**Tiglylcarnitine**

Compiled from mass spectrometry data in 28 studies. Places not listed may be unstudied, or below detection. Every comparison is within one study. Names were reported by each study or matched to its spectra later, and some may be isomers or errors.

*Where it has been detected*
- blood plasma (Homo sapiens); 11 studies
- skeletal muscle (Bos taurus); 2 studies
- blood serum (Homo sapiens); 2 studies
- urine (Homo sapiens); 2 studies
- blood plasma (Mus musculus); 2 studies
- right ventricle (Rattus norvegicus); 2 studies
- MDCK cells (Canis lupus familiaris); 1 study
- blood serum (Homo sapiens with Plasmodium falciparum); 1 study
- fallopian tube epithelial cells (Homo sapiens); 1 study
- ovarian cancer cells (Homo sapiens); 1 study
- cerebrospinal fluid (Homo sapiens); 1 study
- blood plasma (Mus musculus with Plasmodium chabaudi); 1 study
- cultured kidney cells (Mus musculus); 1 study
- heart (Mus musculus); 1 study
- colon mucosa (Mus musculus); 1 study
- liver (Mus musculus); 1 study
- blood plasma (Rattus norvegicus); 1 study
- feces (microbial community with Homo sapiens); 1 study

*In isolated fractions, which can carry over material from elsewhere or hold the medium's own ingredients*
- endometrial mesenchymal stem cells, culture medium (Homo sapiens); 1 study

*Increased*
- blood plasma of obese adults vs blood plasma of lean adults without neuropathy | obesity without neuropathy vs lean controls | 1.7-fold (n=43)
- heart tissue of mice | transverse aortic constriction vs sham surgery, both on vehicle | 2.5-fold (n=4)

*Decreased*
- heart tissue of mice | SLU-PP-915 vs vehicle, both after transverse aortic constriction | 4.7-fold (n=5)